**PSMB6, Proteasome subunit beta in Cavia porcellus**

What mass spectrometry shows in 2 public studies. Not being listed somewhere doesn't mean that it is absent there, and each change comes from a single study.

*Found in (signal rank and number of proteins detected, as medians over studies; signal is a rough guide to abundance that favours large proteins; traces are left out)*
retina; no. 1300 of 6600 (1 study)
cochlea; no. 780 of 1300 (1 study)
sclera; no. 1900 of 6100 (1 study)
choroid; no. 2400 of 6700 (1 study)